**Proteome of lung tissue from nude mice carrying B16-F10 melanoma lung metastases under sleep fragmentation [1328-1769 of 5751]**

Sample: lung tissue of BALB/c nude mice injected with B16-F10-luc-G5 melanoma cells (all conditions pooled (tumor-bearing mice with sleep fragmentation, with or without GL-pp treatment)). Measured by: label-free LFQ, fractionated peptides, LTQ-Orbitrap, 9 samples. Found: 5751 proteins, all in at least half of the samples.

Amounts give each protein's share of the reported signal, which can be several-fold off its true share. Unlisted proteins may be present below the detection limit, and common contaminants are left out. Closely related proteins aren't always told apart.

1328. Pon1; 96 ppm
1329. Nomo1; 96 ppm
1330. Kpna2; 96 ppm
1331. Gclm; 96 ppm
1332. Col6a2; 96 ppm
1333. Abcf1; 96 ppm
1334. Tomm70; 96 ppm
1335. Acsl5; 96 ppm
1336. Acad9; 96 ppm
1337. Chil3; 96 ppm, seen in 8 of 9
1338. Lsm4; 96 ppm
1339. Postn; 96 ppm
1340. Map1b; 96 ppm
1341. Ddost; 96 ppm
1342. Cnbp; 96 ppm
1343. Myo5a; 96 ppm
1344. Ppp2r2a; 95 ppm
1345. Sec22b; 95 ppm
1346. Golgb1; 95 ppm
1347. Mapk14; 95 ppm
1348. Huwe1; 95 ppm
1349. Hprt1; 95 ppm
1350. Lrrc47; 95 ppm
1351. Eif3g; 95 ppm
1352. Limd1; 95 ppm
1353. Aldh16a1; 94 ppm
1354. Lman1; 94 ppm
1355. Dcxr; 94 ppm
1356. Lonp1; 94 ppm
1357. Itga3; 94 ppm
1358. Sarnp; 94 ppm
1359. Ambp; 94 ppm
1360. H2-Aa; 94 ppm
1361. Tbcd; 93 ppm
1362. Cnpy2; 93 ppm
1363. Cdc5l; 93 ppm
1364. Crk; 93 ppm
1365. Hnrnpul1; 93 ppm
1366. Dnmt1; 93 ppm
1367. Dnajc1; 93 ppm
1368. Ctbp1; 93 ppm
1369. Lamb1; 93 ppm
1370. Lxn; 92 ppm
1371. Man2a1; 92 ppm
1372. Rab10; 92 ppm
1373. P01638 (Ig kappa chain V-V region L6); 92 ppm
1374. Gpx3; 92 ppm
1375. Rps24; 91 ppm
1376. Tpd52l2; 91 ppm
1377. Camk2d; 91 ppm
1378. Nploc4; 91 ppm
1379. Lman2; 91 ppm
1380. Abcd3; 91 ppm
1381. Mpst; 91 ppm
1382. Psip1; 91 ppm
1383. Itpa; 91 ppm
1384. Ist1; 90 ppm
1385. M6pr; 90 ppm
1386. Nme1; 90 ppm
1387. Pck2; 89 ppm
1388. Snx6; 89 ppm
1389. Glg1; 89 ppm
1390. Akr7a2; 89 ppm
1391. Cops7a; 89 ppm
1392. Srp72; 89 ppm
1393. Naxd; 89 ppm
1394. Ehd3; 88 ppm
1395. Btf3; 88 ppm
1396. Plpbp; 88 ppm
1397. Rock1; 88 ppm
1398. Slc25a10; 88 ppm
1399. Cope; 88 ppm
1400. Ap3b1; 88 ppm
1401. Acss1; 88 ppm
1402. Flot1; 88 ppm
1403. Plcb4; 88 ppm
1404. Pde5a; 88 ppm
1405. Sub1; 88 ppm
1406. Psmd9; 88 ppm
1407. Cpt1a; 87 ppm
1408. Hars1; 87 ppm
1409. Spag9; 87 ppm
1410. Srsf5; 87 ppm
1411. Cers2; 87 ppm
1412. Ube2o; 87 ppm
1413. Atp1b3; 87 ppm
1414. Hspa4l; 87 ppm
1415. Sirpa; 87 ppm
1416. Hk2; 87 ppm
1417. Gapvd1; 86 ppm
1418. Cab39; 86 ppm
1419. Psma2; 86 ppm
1420. Ssr4; 86 ppm
1421. Larp1; 86 ppm
1422. Gstz1; 86 ppm
1423. Ppp3ca; 86 ppm
1424. Camp; 86 ppm, seen in 8 of 9
1425. Shroom2; 86 ppm
1426. Lmcd1; 86 ppm
1427. Ndufa12; 86 ppm
1428. Gna13; 86 ppm
1429. Skp1; 86 ppm
1430. Esyt2; 86 ppm
1431. Ppp1cb; 85 ppm
1432. Reep5; 85 ppm
1433. Decr1; 85 ppm
1434. Trip12; 85 ppm
1435. Aspscr1; 85 ppm
1436. Gmps; 85 ppm
1437. Qars1; 84 ppm
1438. Pdxdc1; 84 ppm
1439. Zc3hav1; 84 ppm
1440. Atp8a1; 84 ppm
1441. Rpl38; 84 ppm, seen in 8 of 9
1442. Fkbp8; 84 ppm
1443. Igtp; 84 ppm
1444. Oxsm; 83 ppm
1445. Kank3; 83 ppm
1446. Ptk2; 83 ppm
1447. Scarb2; 83 ppm
1448. Rap1gds1; 83 ppm
1449. Mcm7; 83 ppm
1450. Map2k1; 83 ppm
1451. Mthfd2; 83 ppm
1452. Apool; 83 ppm
1453. Ptgfrn; 83 ppm
1454. Cbx3; 83 ppm
1455. Cd151; 83 ppm
1456. Myef2; 83 ppm
1457. Psmd5; 82 ppm
1458. Nup155; 82 ppm
1459. Luc7l3; 82 ppm
1460. Tmx3; 82 ppm
1461. Trim16; 82 ppm
1462. Sae1; 82 ppm
1463. Vtn; 82 ppm
1464. Uqcrfs1; 82 ppm
1465. Eps15; 82 ppm
1466. Ckap5; 82 ppm
1467. Clptm1; 82 ppm
1468. Sepsecs; 81 ppm
1469. Ppt1; 81 ppm
1470. Rer1; 81 ppm
1471. Ppp1r7; 81 ppm
1472. Sh3glb1; 81 ppm
1473. Mta2; 81 ppm
1474. Slc44a2; 81 ppm
1475. Btf3l4; 81 ppm
1476. Txnl1; 81 ppm
1477. Pi4ka; 81 ppm
1478. Shank3; 81 ppm
1479. Eml4; 81 ppm
1480. Strn; 80 ppm
1481. Acsf2; 80 ppm
1482. Itga8; 80 ppm
1483. Cdc42bpg; 80 ppm
1484. Vps29; 80 ppm
1485. Sort1; 80 ppm
1486. Sftpa1; 80 ppm
1487. Tcea1; 80 ppm
1488. Ppa2; 80 ppm
1489. Rtn1; 80 ppm
1490. Rexo2; 80 ppm
1491. Ppp1r2; 80 ppm
1492. Ubxn1; 80 ppm
1493. Stam; 79 ppm
1494. Ptgr1; 79 ppm
1495. Diaph1; 79 ppm
1496. Grhpr; 79 ppm
1497. Ptk7; 79 ppm
1498. Atxn2l; 79 ppm
1499. Stk24; 79 ppm
1500. Ppfia1; 79 ppm
1501. Vapb; 79 ppm
1502. Eif5b; 79 ppm
1503. Aldh7a1; 78 ppm
1504. Mme; 78 ppm
1505. Cyria; 78 ppm
1506. Gmfb; 78 ppm
1507. Cr1l; 78 ppm
1508. Sf3b5; 78 ppm
1509. Eif3k; 78 ppm
1510. Purb; 78 ppm
1511. Hacd3; 78 ppm
1512. Qki; 77 ppm
1513. Serpina1d; 77 ppm
1514. Mtch2; 77 ppm
1515. Eogt; 77 ppm
1516. Ifit3; 77 ppm
1517. Celf2; 77 ppm
1518. Cops3; 77 ppm
1519. Alad; 77 ppm
1520. Psat1; 77 ppm
1521. Tecpr1; 77 ppm
1522. Isoc1; 77 ppm
1523. Bst2; 77 ppm
1524. Bsg; 77 ppm
1525. Rps27l/Rps27; 77 ppm, seen in 8 of 9
1526. Arhgef12; 77 ppm
1527. Smarcc1; 77 ppm
1528. Ndufs6; 77 ppm
1529. Slc25a24; 76 ppm
1530. Pacs1; 76 ppm
1531. Adprh; 76 ppm
1532. Alyref/Alyref2; 76 ppm
1533. Tsc1; 76 ppm
1534. Oxsr1; 76 ppm
1535. Sart3; 76 ppm
1536. Eml1; 76 ppm
1537. Capza1; 76 ppm
1538. Dnaja2; 76 ppm
1539. Atg7; 76 ppm
1540. Sbds; 76 ppm
1541. Cdh5; 76 ppm
1542. Ewsr1; 75 ppm
1543. Isyna1; 75 ppm
1544. Eng; 75 ppm
1545. Adrm1; 75 ppm
1546. Znf207; 75 ppm
1547. Gbe1; 75 ppm
1548. Ilf2; 75 ppm
1549. Abcf2; 75 ppm
1550. Vps52; 75 ppm
1551. Slc12a2; 75 ppm
1552. Swap70; 74 ppm
1553. Slc25a13; 74 ppm
1554. Arhgap17; 74 ppm
1555. Dag1; 74 ppm
1556. Safb; 74 ppm
1557. Cryab; 74 ppm
1558. Exoc2; 74 ppm
1559. Cpsf6; 74 ppm
1560. Dock1; 74 ppm
1561. Slc25a11; 74 ppm
1562. Fubp3; 74 ppm
1563. Ndufs3; 74 ppm
1564. Chchd3; 73 ppm
1565. Aldh4a1; 73 ppm
1566. Stxbp1; 73 ppm
1567. Naa10; 73 ppm
1568. Ubqln4; 73 ppm
1569. Acin1; 73 ppm
1570. Scp2; 73 ppm
1571. Arhgap31; 73 ppm
1572. Xrn2; 73 ppm
1573. Snx12; 73 ppm
1574. Lnpk; 73 ppm
1575. Prxl2a; 73 ppm
1576. Tor1aip1; 73 ppm
1577. Cmpk2; 73 ppm
1578. Cryz; 73 ppm
1579. Eif3m; 73 ppm
1580. Rdh11; 73 ppm
1581. Tpp1; 72 ppm
1582. Luc7l2; 72 ppm
1583. Parvb; 72 ppm
1584. Rpl34; 72 ppm
1585. Myl12a; 72 ppm
1586. Hnrnph2; 72 ppm
1587. Myg1; 72 ppm
1588. Bag5; 72 ppm
1589. Cgn; 72 ppm
1590. Tcof1; 72 ppm
1591. Fam162a; 72 ppm
1592. Numb; 72 ppm
1593. Uaca; 72 ppm
1594. Rpl37a; 72 ppm
1595. Renbp; 72 ppm
1596. Ecpas; 72 ppm
1597. Get3; 72 ppm
1598. Tubb6; 71 ppm
1599. Pdap1; 71 ppm
1600. Fdps; 71 ppm
1601. Osbp; 71 ppm
1602. Adpgk; 71 ppm
1603. Rsl1d1; 71 ppm
1604. Ddi2; 71 ppm
1605. Chordc1; 71 ppm
1606. Bckdha; 71 ppm
1607. Timm13; 71 ppm
1608. Ctsa; 71 ppm
1609. Nup214; 71 ppm
1610. Supt5h; 70 ppm
1611. Hagh; 70 ppm
1612. Faf2; 70 ppm
1613. Pf4; 70 ppm
1614. Arfgef2; 70 ppm
1615. Uchl3; 70 ppm
1616. Sec23ip; 70 ppm
1617. Supt6h; 70 ppm
1618. Ddx39a; 69 ppm
1619. Gstm4; 69 ppm
1620. Akap13; 69 ppm
1621. Appl1; 69 ppm
1622. Nop2; 69 ppm
1623. Nmt1; 69 ppm
1624. Gss; 69 ppm
1625. Sparcl1; 69 ppm
1626. Aox3; 69 ppm
1627. Gna11; 69 ppm
1628. Ctsh; 69 ppm
1629. Galk2; 69 ppm
1630. Upp1; 68 ppm
1631. Urod; 68 ppm
1632. Cpne3; 68 ppm
1633. Nagk; 68 ppm
1634. Ncapg; 68 ppm
1635. Hs1bp3; 68 ppm
1636. Nup153; 68 ppm
1637. Agps; 68 ppm
1638. Kif13b; 68 ppm
1639. Ttll12; 68 ppm
1640. Llgl2; 68 ppm
1641. Rab21; 68 ppm
1642. Afm; 68 ppm
1643. Slc12a7; 68 ppm
1644. Dnajc3; 68 ppm
1645. Cd82; 68 ppm
1646. Rab3gap1; 68 ppm
1647. Pmpca; 68 ppm
1648. Dnajc5; 68 ppm
1649. Gmppb; 68 ppm
1650. Rab32; 67 ppm
1651. Atxn10; 67 ppm
1652. Gatd3; 67 ppm
1653. Lin7c/Lin7a; 67 ppm
1654. Lpcat3; 67 ppm
1655. Pgm3; 67 ppm
1656. Nudt9; 67 ppm
1657. Fmo3; 67 ppm
1658. Cpt2; 67 ppm
1659. Ociad1; 67 ppm
1660. Ogn; 67 ppm
1661. Thrap3; 67 ppm
1662. Dcps; 67 ppm, seen in 8 of 9
1663. Nup210; 67 ppm
1664. Stx12; 67 ppm
1665. Me1; 67 ppm
1666. Epm2aip1; 67 ppm
1667. Rbm39; 66 ppm
1668. Rras2; 66 ppm
1669. Usp7; 66 ppm
1670. Bcap31; 66 ppm
1671. Svil; 66 ppm
1672. Uqcrb; 66 ppm
1673. Rnf114; 66 ppm
1674. Ankfy1; 66 ppm
1675. Bcat2; 66 ppm
1676. Stt3b; 66 ppm
1677. Cfdp1; 66 ppm
1678. Srp54; 66 ppm
1679. Lrrk2; 66 ppm
1680. Tomm40; 66 ppm
1681. Rad23b; 65 ppm
1682. Dnajb1; 65 ppm
1683. Eif2ak4; 65 ppm
1684. Itsn1; 65 ppm
1685. Gpr107; 65 ppm
1686. Atrx; 65 ppm
1687. Dnajc7; 65 ppm
1688. Dync1i2; 65 ppm
1689. Ptbp3; 65 ppm
1690. Smarca5; 65 ppm
1691. Prrc2a; 65 ppm
1692. Rimoc1; 64 ppm
1693. Pycard; 64 ppm
1694. Itih1; 64 ppm
1695. Usp14; 64 ppm
1696. Fblim1; 64 ppm
1697. Ranbp3; 64 ppm
1698. Vps36; 64 ppm
1699. Snx9; 64 ppm
1700. Ndufa9; 64 ppm
1701. Ndufb5; 64 ppm
1702. Lnpep; 64 ppm
1703. Lrg1; 64 ppm
1704. Prpsap1; 64 ppm
1705. Elmo2; 64 ppm
1706. Ppp1r14a; 64 ppm
1707. Atp5f1d; 64 ppm
1708. RTRAF; 64 ppm
1709. Lpcat1; 63 ppm
1710. Cul3; 63 ppm
1711. Tmx1; 63 ppm
1712. P4ha1; 63 ppm
1713. Saa1; 63 ppm
1714. Pds5b; 63 ppm
1715. Ddx46; 63 ppm
1716. Snrpa1; 63 ppm
1717. Cluh; 63 ppm
1718. Snu13; 62 ppm, seen in 8 of 9
1719. Pcmt1; 62 ppm
1720. Man2c1; 62 ppm
1721. Srrm1; 62 ppm
1722. Ndufa8; 62 ppm
1723. Nt5c3a; 62 ppm
1724. Acap2; 62 ppm
1725. Stat5b; 62 ppm
1726. Srgap2; 62 ppm
1727. Lyn; 62 ppm
1728. Synm; 62 ppm
1729. Acat2; 62 ppm
1730. Mob4; 62 ppm
1731. Strn3; 62 ppm
1732. Nme3; 61 ppm
1733. Rab6a; 61 ppm
1734. C4bpa; 61 ppm
1735. Lpcat2; 61 ppm
1736. Smap; 61 ppm
1737. Nfs1; 61 ppm
1738. Apip; 61 ppm
1739. Eefsec; 61 ppm
1740. Fmnl3; 61 ppm
1741. Cherp; 61 ppm
1742. Gbf1; 61 ppm
1743. Gtf2f1; 61 ppm
1744. Washc2; 61 ppm
1745. Mark2; 61 ppm
1746. Naa15; 61 ppm
1747. Fmr1; 61 ppm
1748. Ppm1a; 61 ppm
1749. Hmgcs1; 61 ppm
1750. Cdc42bpa; 61 ppm
1751. Nek9; 60 ppm
1752. Spon1; 60 ppm
1753. Copz1; 60 ppm
1754. Kpna3; 60 ppm
1755. Golga3; 60 ppm
1756. Rbx1; 60 ppm
1757. Mtarc2; 60 ppm
1758. Jcad; 60 ppm
1759. Lactb2; 60 ppm
1760. Pdcd11; 60 ppm
1761. Psap; 60 ppm
1762. Scrn1; 60 ppm
1763. Dnph1; 60 ppm
1764. Dock9; 60 ppm
1765. Lsp1; 60 ppm
1766. Inpp5b; 59 ppm
1767. Cadm1; 59 ppm
1768. Bcat1; 59 ppm
1769. Rpl21; 59 ppm